Title: DNA topoisomerase (ATP-hydrolyzing) (Fjoh_2475) in Flavobacterium johnsoniae

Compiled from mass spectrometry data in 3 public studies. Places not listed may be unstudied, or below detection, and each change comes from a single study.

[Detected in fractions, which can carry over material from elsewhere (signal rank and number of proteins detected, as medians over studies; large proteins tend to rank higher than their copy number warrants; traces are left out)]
- cultured cells, soluble fraction  rank 90 of 2400 (1 study)
- cultured cells, membranes  rank 300 of 1700 (2 studies, 200 to 390)
- cultured cells, outer membrane  rank 400 of 1800 (1 study)